LOC100192550 (40S ribosomal protein S14) in Zea mays

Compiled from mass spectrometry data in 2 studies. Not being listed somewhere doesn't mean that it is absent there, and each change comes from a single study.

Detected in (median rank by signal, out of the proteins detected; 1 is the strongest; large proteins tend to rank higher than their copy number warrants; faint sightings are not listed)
- leaf: rank 380 of 1700 (1 study)
- leaf (Zea mays with Bipolaris maydis): rank 390 of 680 (1 study)

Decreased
- water stress vs well-watered, in leaves of drought-sensitive popcorn inbred line L61 (Zea mays var. everta): 2.6-fold (n=3)